## Proteome of mouse Meis1/Hoxa9 leukemic cells treated with the TUT4/7 inhibitor 2266

Wild-type Meis1/Hoxa9-transformed mouse leukemic cells, a model of acute myeloid leukemia, were treated with 2266, a preclinical inhibitor of the RNA terminal uridylyl transferases TUT4 and TUT7, or with DMSO vehicle. These enzymes add uridines to RNA 3' ends and shape mRNA and microRNA turnover.

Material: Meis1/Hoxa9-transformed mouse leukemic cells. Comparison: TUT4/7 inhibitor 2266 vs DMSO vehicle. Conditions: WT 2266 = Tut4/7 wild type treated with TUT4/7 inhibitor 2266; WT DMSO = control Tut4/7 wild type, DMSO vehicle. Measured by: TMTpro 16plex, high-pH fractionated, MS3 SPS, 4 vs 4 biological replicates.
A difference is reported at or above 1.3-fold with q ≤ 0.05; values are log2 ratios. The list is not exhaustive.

Of 6201 proteins compared, 3 were higher and 10 lower in “WT 2266” than in “WT DMSO”.

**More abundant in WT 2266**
{"symbol": "Msrb2", "description": "Methionine-R-sulfoxide reductase B2, mitochondrial", "log2_fold_change": "+2.2", "replicates_agreeing": "4/4"}
{"symbol": "Napsa", "description": "Napsin-A", "log2_fold_change": "+1.0", "replicates_agreeing": "4/4"}
{"symbol": "Pmpca", "description": "Mitochondrial-processing peptidase subunit alpha", "log2_fold_change": "+0.8", "replicates_agreeing": "4/4"}

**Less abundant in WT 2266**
{"gene": "Plin2", "protein_name": "Perilipin-2", "log2_fold_change": -1.5, "replicates_agreeing": "4/4"}
{"gene": "Cpt1a", "protein_name": "Carnitine O-palmitoyltransferase 1, liver isoform", "log2_fold_change": -1.0, "replicates_agreeing": "4/4"}
{"gene": "Smarca2", "protein_name": "SWI/SNF-related matrix-associated actin-dependent regulator of chromatin subfamily A member 2", "log2_fold_change": -1.0, "replicates_agreeing": "4/4"}
{"gene": "Coq8b", "protein_name": "Atypical kinase COQ8B, mitochondrial", "log2_fold_change": -0.9, "replicates_agreeing": "4/4"}
{"gene": "Yars2", "protein_name": "Tyrosine--tRNA ligase, mitochondrial", "log2_fold_change": -0.8, "replicates_agreeing": "4/4"}
{"gene": "Nsun4", "protein_name": "5-cytosine rRNA methyltransferase NSUN4", "log2_fold_change": -0.8, "replicates_agreeing": "4/4"}
{"gene": "Clybl", "protein_name": "Citramalyl-CoA lyase, mitochondrial", "log2_fold_change": -0.7, "replicates_agreeing": "4/4"}
{"gene": "Tars2", "protein_name": "Threonine--tRNA ligase, mitochondrial", "log2_fold_change": -0.6, "replicates_agreeing": "4/4"}
{"gene": "Fastkd2", "protein_name": "FAST kinase domain-containing protein 2, mitochondrial", "log2_fold_change": -0.6, "replicates_agreeing": "4/4"}
{"gene": "Ptcd2", "protein_name": "Pentatricopeptide repeat-containing protein 2, mitochondrial", "log2_fold_change": -0.6, "replicates_agreeing": "4/4"}

Many of the proteins that fall are mitochondrial, including the tRNA ligases YARS2 and TARS2 and the RNA-processing factors FASTKD2, PTCD2 and NSUN4, pointing to mitochondrial gene expression. CPT1A, the rate-limiting enzyme of fatty acid oxidation, and the lipid-droplet protein perilipin-2 also decrease. Cells with genetic deletion of Tut4/7 do not show these changes, so off-target effects of the compound cannot be ruled out.